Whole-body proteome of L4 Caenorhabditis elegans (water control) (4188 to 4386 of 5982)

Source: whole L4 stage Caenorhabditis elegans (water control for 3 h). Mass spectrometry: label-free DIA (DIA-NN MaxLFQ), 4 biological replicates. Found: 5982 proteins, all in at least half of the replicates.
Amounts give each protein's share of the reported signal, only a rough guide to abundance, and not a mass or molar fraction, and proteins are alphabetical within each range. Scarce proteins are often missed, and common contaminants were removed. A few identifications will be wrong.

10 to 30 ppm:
gene or accession	protein name
B0303.11	Solute carrier family 12 protein B0303.11
B0310.1	Uncharacterized protein B0310.1
brap-2	BRCA1-associated protein homolog 2
bus-18	Lysophosphatidylinositol acyltransferase 10
C04A11.3a	Protein kinase domain-containing protein
C06A5.1	
C07G1.8	Glutaredoxin domain-containing protein
C07G3.9a	Glucuronosyltransferase
C08D8.2b	
C10H11.4	Glucuronosyltransferase
C13B4.1a	Cytochrome b561 domain-containing protein
C13F10.4	
C14B9.8	Probable phosphorylase b kinase regulatory subunit alpha
C14F11.4a	
C16A3.8	THO complex subunit 2
C24G6.3	MMS19 nucleotide excision repair protein
C25G4.2	Esterase C25G4.2
C29F7.1	CHK domain-containing protein
C31H5.6a	
C34C6.6a	TPR_REGION domain-containing protein
C42D4.6	Skp1-related protein
C44E12.1	M20_dimer domain-containing protein
C45B2.6	Phospholipase A(2)
C49G7.3	ShKT domain-containing protein
C50D2.8a	
C54C6.2	Tubulin beta chain
C54G10.2a	Replication factor C subunit 1
C55A6.12a	THAP4_heme-bd domain-containing protein
C55B7.3	Tyrosine-protein phosphatase
C56G2.3	Uncharacterized protein C56G2.3
cbp-1	Protein cbp-1
cdk-5	Cyclin-dependent-like kinase 5
cmk-1	Calcium/calmodulin-dependent protein kinase type 1
cpsf-2	Probable cleavage and polyadenylation specificity factor subunit 2
crls-1	Cardiolipin synthase (CMP-forming)
cuti-1	Protein cuti-1
cyn-8	Peptidyl-prolyl cis-trans isomerase 8
DC2.8	Trafficking protein particle complex subunit
ddx-35	Probable ATP-dependent RNA helicase DHX35 homolog
dpf-2	Dipeptidyl peptidase family member 2
dpy-7	Cuticle collagen dpy-7
dve-1	Homeobox protein dve-1
eas-1	Probable Golgi transport protein 1
efk-1	Eukaryotic elongation factor 2 kinase
egl-8	1-phosphatidylinositol 4,5-bisphosphate phosphodiesterase beta egl-8
emb-27	Cell division cycle protein 16 homolog
F01G10.9	
F10C2.5	alpha-1,2-Mannosidase
F13B12.4	Putative pyridoxal-phosphate dependent protein F13B12.4
F15B10.2a	
F15B9.8	
F15E11.15	PUD1_2 domain-containing protein
F16H6.10	
F22A3.2	
F22F4.1	
F27C1.2a	Copper transport protein
F28D1.5	
F32B6.3	Pre-mRNA-splicing factor 18
F32H2.4	WD_REPEATS_REGION domain-containing protein
F33A8.6	PPM-type phosphatase domain-containing protein
F35C5.9	
F35F10.12	Arrestin_C domain-containing protein
F35H10.6	
F36F2.3a	
F38E11.3	Amidohydro-rel domain-containing protein
F40G9.2	
F42A10.9	Gamma-glutamylcyclotransferase family protein
F43G6.11	Hist_deacetyl domain-containing protein
F44A2.1b	NOT2_3_5 domain-containing protein
F44E2.9	Uncharacterized protein F44E2.9
F45E1.7a	
F46B6.6a	Tr-type G domain-containing protein
F46G11.3	Protein kinase domain-containing protein
F49B2.6	Aminopeptidase
F52F12.4	
F55A12.4a	
F56A8.9	
F56C11.3	Sulfhydryl oxidase
F56D12.6a	
F56G4.4	U1-type domain-containing protein
F59D6.3	Peptidase A1 domain-containing protein
F59E12.12	Col_cuticle_N domain-containing protein
fld-1	TLC domain-containing protein fld-1
gex-3	Membrane-associated protein gex-3
gls-1	Germline survival defective-1
grp-1	GTP exchange factor for ARFs 1
gstk-2	Glutathione s-transferase kappa 2
H14N18.4a	
H35B03.2c	
hpo-40	Hypersensitive to pore-forming toxin protein 40
ify-1	Securin-like protein
K01A6.2a	
K02F3.3	
K02G10.8a	J domain-containing protein
K04A8.1	
K04G7.1	Integrase_H2C2 domain-containing protein
K05B2.4	
K09A9.6a	Asp_Arg_Hydrox domain-containing protein
K11D12.4	Carn_acyltransf domain-containing protein
klp-19	Kinesin-like protein klp-19
lip-1	Dual specificity protein phosphatase lip-1
memo-1	Protein memo-1 homolog
metl-5	rRNA N(6)-adenosine-methyltransferase metl-5
mig-14	Protein wntless homolog
ndx-3	Nudix hydrolase 3
nfx-1	Transcriptional repressor NF-X1 homolog
nrde-2	Nuclear exosome regulator NRDE2
nrf-6	Nose resistant to fluoxetine protein 6
parp-1	Poly [ADP-ribose] polymerase 1
pcm-1	Protein-L-isoaspartate O-methyltransferase
R02D3.3a	
R04B3.2	Putative N(4)-(beta-N-acetylglucosaminyl)-L-asparaginase
R07E5.7	
R08D7.4b	Complex1_LYR_dom domain-containing protein
R10D12.12	N-acetylglucosaminyldiphosphodolichol N-acetylglucosaminyltransferase
R119.2	AMP_N domain-containing protein
rbbp-5	Retinoblastoma-binding protein homolog 5
rbg-1	Rab3 GTPase-activating protein catalytic subunit
rheb-1	GTP-binding protein Rheb homolog 1
ric-3	Resistance to inhibitors of cholinesterase protein 3
rle-1	Regulation of longevity by E3 ubiquitin-protein ligase
rpap-2	Putative RNA polymerase II subunit B1 CTD phosphatase rpap-2
rpn-6.2	Probable 26S proteasome regulatory subunit rpn-6.2
scc-2	Nipped-B-like protein scc-2
sel-5	Serine/threonine-protein kinase sel-5
sir-2.2	NAD-dependent protein deacylase sir-2.2
syp-4	Synaptonemal complex protein 4
szy-20	Suppressor of zyg-1 protein 20
T03F6.2	J domain-containing protein
T03F7.1	Transporter
T04A11.1	
T04A11.2	
T04A8.10	
T04F3.4	
T05C3.6a	
T06H11.4	MoCF_biosynth domain-containing protein
T07A9.13b	
T07A9.2	Probable glutamate--tRNA ligase, mitochondrial
T07E3.3	
T07F12.2	
T08B2.5a	
T10B10.1	Col_cuticle_N domain-containing protein
T10H4.11	Cytochrome P450 family
T23B5.3a	
T24B8.7a	Ubiquitin carboxyl-terminal hydrolase
T24H10.4	
T27E9.2	Cytochrome b-c1 complex subunit 6
T28B4.1a	F-box domain-containing protein
taf-5	Transcription initiation factor TFIID subunit 5
tceb-3	Transcription elongation factor B polypeptide 3
tfbm-1	Dimethyladenosine transferase 1, mitochondrial
timm-17B.1	Probable mitochondrial import inner membrane translocase subunit tim-17B.1
tpa-1	Protein kinase C-like 1
txbp-3	Tax1-binding protein 3 homolog
uda-1	Nucleoside-diphosphatase uda-1
unc-26	Synaptojanin
usip-1	U6 snRNA-specific terminal uridylyltransferase
vav-1	Protein vav-1
vha-7	V-type proton ATPase 116 kDa subunit a 4
W01C8.5a	DM13 domain-containing protein
W02A11.2	Vacuolar protein-sorting-associated protein 25
W03F11.6e	PDZ domain-containing protein
W05H12.1	
W10C8.4a	GST C-terminal domain-containing protein
Y11D7A.9	
Y38C1AB.8a	
Y38F2AR.5a	
Y39B6A.38	
Y41E3.8a	
Y43F4B.9a	WD_REPEATS_REGION domain-containing protein
Y45F3A.9	SpoU_sub_bind domain-containing protein
Y47D3A.4	Ku domain-containing protein
Y48E1C.2a	Carnosine N-methyltransferase
Y48G1C.9a	Sm domain-containing protein
Y49E10.4	Protein disulfide-isomerase
Y50D7A.2	General transcription and DNA repair factor IIH helicase subunit XPD
Y51F10.7	
Y53G8B.2	Acyltransferase
Y54G11A.10a	Protein lin-7 homolog
Y54G11A.9	Fe-S_biosyn domain-containing protein
Y54G2A.33	C-type lectin domain-containing protein
Y54H5A.3	RNA-binding protein 42
Y62E10A.13a	Phosphoserine phosphatase
Y67D8A.2a	Phosphorylase b kinase regulatory subunit
Y69A2AR.28	
Y71F9AR.4	
Y71G12B.15a	UBC core domain-containing protein
Y71H2AM.3	E3 ubiquitin-protein ligase E3D
Y72A10A.1a	
Y73B6BL.2	HORMA domain-containing protein
ZC506.3	Phosphatidylserine synthase
ZC8.6	Phosphatidylinositol 4-kinase type 2
ZK1058.6	CN hydrolase domain-containing protein
ZK1098.2	Uncharacterized protein ZK1098.2
ZK1127.13	
ZK1236.1	Translation factor GUF1 homolog, mitochondrial
ZK688.11	
ZK896.5	CUB_2 domain-containing protein
zyg-12	Zygote defective protein 12